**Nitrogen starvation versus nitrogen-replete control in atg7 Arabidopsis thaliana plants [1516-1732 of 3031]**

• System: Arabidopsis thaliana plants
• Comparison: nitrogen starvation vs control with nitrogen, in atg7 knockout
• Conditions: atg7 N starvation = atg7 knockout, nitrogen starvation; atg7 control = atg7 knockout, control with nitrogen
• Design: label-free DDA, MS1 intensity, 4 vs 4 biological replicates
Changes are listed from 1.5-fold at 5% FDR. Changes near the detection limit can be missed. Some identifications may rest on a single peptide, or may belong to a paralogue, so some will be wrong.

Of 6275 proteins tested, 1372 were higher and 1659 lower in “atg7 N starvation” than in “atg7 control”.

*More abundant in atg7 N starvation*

| symbol | protein name | fold change | q |
| --- | --- | --- | --- |
| MYOB1 | Myosin-binding protein 1 | 2.1x | 0.01 |
| TPS5 | Alpha,alpha-trehalose-phosphate synthase [UDP-forming] 5 | 2.1x | 0.0001 |
| At2g40600 | Appr-1-p processing enzyme family protein | 2.1x | 2e-06 |
| PGL4 | Probable 6-phosphogluconolactonase 4 | 2.1x | 4e-06 |
| MSBP2 | Membrane steroid-binding protein 2 | 2.1x | 1e-05 |
| At1g55450 | S-adenosyl-L-methionine-dependent methyltransferases superfamily protein | 2.1x | 0.0006 |
| TDX | TPR repeat-containing thioredoxin TDX | 2.1x | 3e-06 |
| ACT | Agmatine coumaroyltransferase | 2.1x | 0.0003 |
| DSS1(V) | Protein DSS1 HOMOLOG ON CHROMOSOME V | 2.1x | 0.04 |
| SAG101 | Senescence-associated carboxylesterase 101 | 2.1x | 0.001 |
| PCK1 | Phosphoenolpyruvate carboxykinase (ATP) 1 | 2.1x | 1e-06 |
| VEP1 | 3-oxo-Delta(4,5)-steroid 5-beta-reductase | 2.1x | 2e-06 |
| SBT1.4 | Subtilisin-like protease SBT1.4 | 2.1x | 2e-06 |
| MCTP6 | Multiple C2 domain and transmembrane region protein 6 | 2.1x | 0.001 |
| AT5G54760.3 |  | 2.1x | 1e-05 |
| AT1G09850.1 | xylem bark cysteine peptidase 3 | 2.1x | 3e-05 |
| ARGAH1 | Arginase 1, mitochondrial | 2.1x | 1e-05 |
| At3g25290 | Cytochrome b561 and DOMON domain-containing protein At3g25290 | 2.1x | 0.0005 |
| AT5G46870.2 |  | 2.1x | 0.01 |
| GSTF7 | Glutathione S-transferase F7 | 2.1x | 0.0001 |
| At1g69340 | (thale cress) hypothetical protein | 2.1x | 1e-05 |
| At4g36210 | Transmembrane/coiled-coil protein (DUF726) | 2.1x | 0.01 |
| BGLU26 | Beta-glucosidase 26, peroxisomal | 2.1x | 4e-07 |
| CYP23 | Peptidyl-prolyl cis-trans isomerase CYP23 | 2.1x | 0.008 |
| At3g08840 | D-alanine-D-alanine ligase family | 2.1x | 0.001 |
| LTPG2 | Non-specific lipid transfer protein GPI-anchored 2 | 2.1x | 0.01 |
| At5g35735 | Cytochrome b561 and DOMON domain-containing protein At5g35735 | 2.1x | 0.03 |
| NQR | NADPH:quinone oxidoreductase | 2.1x | 4e-06 |
| At3g16190 | Probable inactive nicotinamidase At3g16190 | 2.1x | 1e-05 |
| BLI | Protein BLISTER | 2.1x | 0.004 |
| At5g01800 | Pulmonary surfactant-associated protein B | 2.1x | 0.004 |
| MDAR3 | Monodehydroascorbate reductase 3 | 2.1x | 2e-05 |
| AT4G17720.1 | INVOLVED IN rRNA PROCESSING 3, BPA1-Like 1 | 2.1x | 1e-06 |
| AE7 | Protein AE7 | 2.1x | 0.009 |
| At4g37310 | cytochrome P450, family 81, subfamily H, polypeptide 1 | 2.1x | 0.02 |
| STY8 | Serine/threonine-protein kinase STY8 | 2.1x | 0.004 |
| At3g60450 | Phosphoglycerate mutase family protein | 2x | 2e-07 |
| ETFA | Electron transfer flavoprotein subunit alpha, mitochondrial | 2x | 9e-06 |
| SWEETIE | Protein SWEETIE | 2x | 0.008 |
| SMT3 | 24-methylenesterol C-methyltransferase 3 | 2x | 0.002 |
| HSP90-1 | Heat shock protein 90-1 | 2x | 0.0003 |
| At5g42250 | Alcohol dehydrogenase-like 7 | 2x | 0.0001 |
| At5g58090 | Glucan endo-1,3-beta-glucosidase 6 | 2x | 0.0003 |
| PA200 | Proteasome activator subunit 4 | 2x | 2e-06 |
| At1g03350 | BSD domain-containing protein | 2x | 5e-06 |
| TENA_E | Bifunctional TENA-E protein | 2x | 0.0001 |
| At5g25770 | Alpha/beta-Hydrolases superfamily protein | 2x | 3e-06 |
| At1g60420 | Probable nucleoredoxin 1 | 2x | 6e-07 |
| HNL | Alpha-hydroxynitrile lyase | 2x | 2e-06 |
| At3g20370 | TRAF-like family protein | 2x | 0.0004 |
| APP1 | Aminopeptidase P1 | 2x | 1e-07 |
| PMK | Phosphomevalonate kinase, peroxisomal | 2x | 1e-05 |
| CDC48A | Cell division control protein 48 homolog A | 2x | 7e-08 |
| UGT71C5 | UDP-glycosyltransferase 71C5 | 2x | 1e-06 |
| CHI-B | Basic endochitinase B | 2x | 0.0004 |
| JAL35 | Jacalin-related lectin 35 | 2x | 0.0003 |
| SYP51 | Syntaxin-51 | 2x | 0.002 |
| At3g58600 | Adaptin ear-binding coat-associated protein 1 NECAP-1 | 2x | 0.02 |
| UBC23 | Probable ubiquitin-conjugating enzyme E2 23 | 2x | 0.002 |
| ALKBH10B | RNA demethylase ALKBH10B | 2x | 0.0008 |
| NBR1 | Protein NBR1 homolog | 2x | 7e-07 |
| At2g35900 | Mal d 1-associated protein | 2x | 0.01 |
| At5g61820 | Stress up-regulated Nod 19 protein | 2x | 0.003 |
| At2g20050/At2g20040 | Protein phosphatase 2C and cyclic nucleotide-binding/kinase domain-containing protein | 2x | 0.0001 |
| SGT1A | Protein SGT1 homolog A | 2x | 0.0003 |
| At1g58280 | Phosphoglycerate mutase-like protein 2 | 2x | 8e-05 |
| RPP5 | Disease resistance protein RPP5 | 2x | 0.02 |
| CLPD | Chaperone protein ClpD, chloroplastic | 2x | 4e-05 |
| MPK3 | Mitogen-activated protein kinase 3 | 2x | 2e-05 |
| At3g26450 | Major latex protein, putative | 2x | 2e-05 |
| TPS22 | Terpenoid synthase 22 | 2x | 0.001 |
| UGT76E9 | UDP-glycosyltransferase 76E9 | 2x | 4e-05 |
| At5g49710 | At5g49710 | 2x | 0.001 |
| FLA2 | Fasciclin-like arabinogalactan protein 2 | 2x | 1e-05 |
| AT1G51850.2 | stress induced factor 2 | 2x | 0.001 |
| CHI3 | Probable chalcone--flavanone isomerase 3 | 2x | 0.005 |
| RLP4 | Receptor-like protein 4 | 2x | 0.008 |
| AMSH3 | AMSH-like ubiquitin thioesterase 3 | 2x | 0.0008 |
| At1g51890 | Probable LRR receptor-like protein kinase At1g51890 | 2x | 0.002 |
| TTL | Uric acid degradation bifunctional protein TTL | 2x | 7e-06 |
| At5g19440 | NAD-dependent epimerase/dehydratase domain-containing protein | 2x | 2e-07 |
| CRK9 | Putative cysteine-rich receptor-like protein kinase 9 | 2x | 0.0008 |
| At4g31140 | Glucan endo-1,3-beta-glucosidase 5 | 2x | 2e-05 |
| ATG8B | Autophagy-related protein 8b | 2x | 2e-06 |
| At4g28703 | (thale cress) hypothetical protein | 2x | 0.03 |
| BSL2 | Serine/threonine-protein phosphatase BSL2 | 2x | 1e-06 |
| At3g04480 | Diphthine--ammonia ligase | 2x | 1e-06 |
| RABB1B | Ras-related protein RABB1b | 2x | 3e-05 |
| At4g18930 | Cyclic phosphodiesterase | 2x | 2e-06 |
| MPK6 | Mitogen-activated protein kinase 6 | 2x | 3e-06 |
| RGTA1 | Geranylgeranyl transferase type-2 subunit alpha 1 | 2x | 9e-06 |
| AT5G53820.1 |  | 2x | 0.01 |
| MKP1 | Protein-tyrosine-phosphatase MKP1 | 2x | 0.004 |
| UXS5 | UDP-glucuronic acid decarboxylase 5 | 2x | 8e-06 |
| At1g73970 | Obscurin-like protein | 2x | 0.01 |
| At3g15290 | (thale cress) hypothetical protein | 2x | 2e-05 |
| At3g19240 | DEFECTIVE EMBRYO AND MERISTEMS 2 | 2x | 2e-05 |
| PFD1 | Prefoldin subunit 1 | 1.9x | 0.0002 |
| At5g28040 | Probable transcription factor At5g28040 | 1.9x | 0.01 |
| At4g28400 | Probable protein phosphatase 2C 58 | 1.9x | 0.001 |
| AT4G29520.1 | Sensitive to Salt1 | 1.9x | 0.0003 |
| PYR1 | Abscisic acid receptor PYR1 | 1.9x | 1e-05 |
| AT3G52660.2 |  | 1.9x | 0.001 |
| MSRA3 | Peptide methionine sulfoxide reductase A3 | 1.9x | 5e-05 |
| MEE23 | Monolignol oxidoreductase AtBBE-like 15 | 1.9x | 0.002 |
| At2g26370 | At2g26370 | 1.9x | 0.0005 |
| SAM1 | S-adenosylmethionine synthase 1 | 1.9x | 4e-06 |
| At4g21020 | Late embryogenesis abundant protein (LEA) family protein | 1.9x | 0.02 |
| PME51 | Probable pectinesterase/pectinesterase inhibitor 51 | 1.9x | 0.03 |

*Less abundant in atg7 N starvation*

| symbol | description | fold change | q |
| --- | --- | --- | --- |
| LRX5 | Leucine-rich repeat extensin-like protein 5 | 3x | 0.003 |
| AT3G20960.2 | cytochrome P450, family 705, subfamily A, polypeptide 33 | 3x | 0.01 |
| HISN1A | ATP phosphoribosyltransferase 1, chloroplastic | 3x | 9e-08 |
| At1g60990 | Putative transferase At1g60990, chloroplastic | 3x | 7e-06 |
| GLN2 | Glutamine synthetase, chloroplastic/mitochondrial | 3x | 7e-08 |
| HDT2 | Histone deacetylase HDT2 | 3x | 9e-06 |
| WHY1 | Single-stranded DNA-binding protein WHY1, chloroplastic | 3x | 9e-07 |
| CPX1 | Coproporphyrinogen-III oxidase 1, chloroplastic | 3x | 3e-08 |
| PRP31 | U4/U6 small nuclear ribonucleoprotein Prp31 homolog | 3x | 0.0002 |
| At5g64130 | (thale cress) hypothetical protein | 3x | 7e-06 |
| TPT | Triose phosphate/phosphate translocator TPT, chloroplastic | 3x | 1e-06 |
| CYP97C1 | Carotene epsilon-monooxygenase, chloroplastic | 3x | 0.002 |
| RNU1 | U1 small nuclear ribonucleoprotein 70 kDa | 3x | 0.0004 |
| At2g29310 | Tropinone reductase homolog At2g29310 | 3x | 0.002 |
| GASA1 | Gibberellin-regulated protein 1 | 3x | 0.001 |
| AKHSDH2 | Bifunctional aspartokinase/homoserine dehydrogenase 2, chloroplastic | 3x | 8e-08 |
| AT5G58740.1 | Nuclear Migration 1 | 3x | 0.04 |
| GRXS14 | Monothiol glutaredoxin-S14, chloroplastic | 3x | 3e-05 |
| PER16 | Peroxidase 16 | 2.9x | 0.0007 |
| NSH3 | Nucleoside hydrolase 3 | 2.9x | 3e-07 |
| At4g30330 | PORCUPINE LIKE, Sm protein E2 | 2.9x | 2e-05 |
| GLT1 | Glutamate synthase 1 [NADH], chloroplastic | 2.9x | 2e-08 |
| ATP1 | Probable pterin-4-alpha-carbinolamine dehydratase, chloroplastic | 2.9x | 2e-06 |
| At3g02490 | Pentatricopeptide repeat-containing protein At3g02490, mitochondrial | 2.9x | 9e-06 |
| accD | Acetyl-coenzyme A carboxylase carboxyl transferase subunit beta, chloroplastic | 2.9x | 8e-08 |
| At2g20280 | Zinc finger CCCH domain-containing protein 21 | 2.9x | 8e-07 |
| OFUT1 | O-fucosyltransferase 1 | 2.9x | 3e-05 |
| RSZ22 | Serine/arginine-rich splicing factor RSZ22 | 2.9x | 0.006 |
| RPS24B | Small ribosomal subunit protein eS24y | 2.9x | 3e-06 |
| NPY5 | Phototropic-responsive NPH3 family protein NPY5 | 2.9x | 0.002 |
| UPL3 | E3 ubiquitin-protein ligase UPL3 | 2.9x | 6e-05 |
| CP31A | 31 kDa ribonucleoprotein, chloroplastic | 2.9x | 5e-07 |
| SCPL46 | Serine carboxypeptidase-like 46 | 2.9x | 0.0009 |
| TGG2 | Myrosinase 2 | 2.9x | 3e-05 |
| CSP1 | Cold shock protein 1 | 2.9x | 0.0003 |
| At1g30820 | CTP synthase 1 | 2.9x | 2e-06 |
| FD2 | Ferredoxin-2, chloroplastic | 2.9x | 0.0003 |
| UKL3 | Uridine kinase-like protein 3 | 2.9x | 1e-05 |
| At2g26200 | tRNA methyltransferase 140a | 2.9x | 0.0008 |
| STT3A | Dolichyl-diphosphooligosaccharide--protein glycosyltransferase subunit STT3A | 2.9x | 2e-05 |
| MFP1 | MAR-binding filament-like protein 1 | 2.9x | 5e-05 |
| CAX1 | Vacuolar cation/proton exchanger 1 | 2.9x | 0.0002 |
| MTERF4 | Transcription termination factor MTERF4, chloroplastic | 2.9x | 5e-06 |
| At5g24710 | Transducin/WD40-2 Protien | 2.9x | 2e-05 |
| At4g24930 | Thylakoid lumenal 17.9 kDa protein, chloroplastic | 2.9x | 2e-06 |
| At3g20920 | Translocation protein SEC62 | 2.9x | 0.001 |
| At2g47640 | Small nuclear ribonucleoprotein Sm D2 | 2.8x | 1e-07 |
| SBT1.8 | Subtilisin-like protease SBT1.8 | 2.8x | 0.0001 |
| EIF2A | Eukaryotic translation initiation factor 2 subunit alpha | 2.8x | 4e-07 |
| MCM3 | DNA replication licensing factor MCM3 | 2.8x | 0.005 |
| CPN60B1 | Chaperonin 60 subunit beta 1, chloroplastic | 2.8x | 1e-07 |
| FKFBP | 6-phosphofructo-2-kinase/fructose-2,6-bisphosphatase | 2.8x | 4e-06 |
| BSD2 | Protein BUNDLE SHEATH DEFECTIVE 2, chloroplastic | 2.8x | 4e-06 |
| PER12 | Peroxidase 12 | 2.8x | 1e-05 |
| IQD2 | Protein IQ-DOMAIN 2 | 2.8x | 4e-05 |
| At1g76810 | Translation initiation factor IF-2 like protein | 2.8x | 9e-06 |
| At5g49930 | embryo defective 1441 | 2.8x | 0.002 |
| JMJ31 | Lysine-specific demethylase JMJ31 | 2.8x | 0.02 |
| OVA4 | Tryptophan--tRNA ligase, chloroplastic/mitochondrial | 2.8x | 6e-07 |
| AUG7 | AUGMIN subunit 7 | 2.8x | 0.01 |
| PSBQ2 | Oxygen-evolving enhancer protein 3-2, chloroplastic | 2.8x | 3e-06 |
| ABCF4 | ABC transporter F family member 4 | 2.8x | 2e-07 |
| At5g02940 | Putative ion channel POLLUX-like 1 | 2.8x | 7e-06 |
| ABCI7 | Protein ABCI7, chloroplastic | 2.8x | 4e-05 |
| TRZ2 | tRNase Z TRZ2, chloroplastic | 2.8x | 1e-05 |
| At3g02760 | Histidine--tRNA ligase, cytoplasmic | 2.8x | 6e-06 |
| TRZ4 | tRNAse Z TRZ4, mitochondrial | 2.8x | 0.007 |
| PIRL4 | Plant intracellular Ras-group-related LRR protein 4 | 2.8x | 0.004 |
| At4g10320 | Isoleucine--tRNA ligase, cytoplasmic | 2.8x | 2e-08 |
| At1g33050 | Uncharacterized protein | 2.8x | 7e-05 |
| GPAT4 | Glycerol-3-phosphate 2-O-acyltransferase 4 | 2.8x | 0.0006 |
| PDCB1 | PLASMODESMATA CALLOSE-BINDING PROTEIN 1 | 2.8x | 5e-05 |
| RPL24B | Large ribosomal subunit protein eL24y | 2.8x | 5e-06 |
| RBCX2 | Chaperonin-like RbcX protein 2, chloroplastic | 2.8x | 0.0001 |
| At3g07300 | Translation initiation factor eIF2B subunit beta | 2.8x | 2e-05 |
| RPS23A | Small ribosomal subunit protein uS12z | 2.8x | 6e-07 |
| S-ACP-DES6 | Stearoyl-[acyl-carrier-protein] 9-desaturase 6, chloroplastic | 2.8x | 0.001 |
| At2g18510 | EMBRYO DEFECTIVE 2444 | 2.8x | 6e-05 |
| OBGL | GTP-binding protein OBGC, chloroplastic | 2.8x | 8e-06 |
| CURT1B | Protein CURVATURE THYLAKOID 1B, chloroplastic | 2.8x | 0.0003 |
| CHR24 | Protein CHROMATIN REMODELING 24 | 2.7x | 0.0004 |
| ERDJ2B | DnaJ protein ERDJ2B | 2.7x | 0.0001 |
| MIRO1 | Mitochondrial Rho GTPase 1 | 2.7x | 5e-07 |
| At1g52600 | Signal peptidase complex catalytic subunit SEC11 | 2.7x | 0.002 |
| At1g04170 | eukaryotic translation initiation factor 2 gamma subunit | 2.7x | 3e-07 |
| At5g13260 | Coiled-coil domain-containing protein SCD2 | 2.7x | 0.02 |
| AT5G44020.1 |  | 2.7x | 6e-05 |
| At3g58610 | Ketol-acid reductoisomerase, chloroplastic | 2.7x | 2e-07 |
| RH38 | DEAD-box ATP-dependent RNA helicase 38 | 2.7x | 2e-06 |
| MCM5 | DNA replication licensing factor MCM5 | 2.7x | 0.0001 |
| KTI4 | Kunitz trypsin inhibitor 4 | 2.7x | 1e-05 |
| RFS2 | Probable galactinol--sucrose galactosyltransferase 2 | 2.7x | 0.02 |
| RPS24A | Small ribosomal subunit protein eS24z | 2.7x | 9e-07 |
| At5g53860 | ANGULATA 7, EMBRYO DEFECTIVE 2737, EMBRYO DEFECTIVE 64 | 2.7x | 0.003 |
| At2g36145 | Expressed protein | 2.7x | 1e-06 |
| PER71 | Peroxidase 71 | 2.7x | 0.0004 |
| AT4G10030.1 | Alpha/beta hydrolase domain 11 | 2.7x | 0.002 |
| PGIP1 | Polygalacturonase inhibitor 1 | 2.7x | 0.0004 |
| AT3G18035.1 |  | 2.7x | 2e-05 |
| RPE | Ribulose-5-phosphate-3-epimerase, chloroplastic | 2.7x | 4e-07 |
| RZ1B | Glycine-rich RNA-binding protein RZ1B | 2.7x | 0.007 |
| MIRO2 | Mitochondrial Rho GTPase 2 | 2.7x | 0.003 |
| At4g24350 | Phosphorylase superfamily protein | 2.7x | 2e-06 |
| CKL2 | Casein kinase 1-like protein 2 | 2.7x | 1e-06 |
| SS4 | Probable starch synthase 4, chloroplastic/amyloplastic | 2.7x | 7e-05 |
| SBT4.12 | Subtilisin-like protease SBT4.12 | 2.7x | 0.0001 |
| At4g32260 | PIGMENT DEFECTIVE 334 | 2.7x | 0.001 |
| UTR3 | UDP-galactose/UDP-glucose transporter 3 | 2.7x | 0.002 |